**Uncharacterized protein (LOC100782753), Glycine max [A0A0R0F5U2]**

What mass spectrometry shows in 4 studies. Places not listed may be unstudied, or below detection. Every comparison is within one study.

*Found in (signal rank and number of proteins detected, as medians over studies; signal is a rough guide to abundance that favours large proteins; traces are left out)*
  leaf	no. 380 of 4500 (2 studies, 340 to 420)
  radicle	no. 910 of 3100 (1 study)
  root	no. 2000 of 5500 (1 study)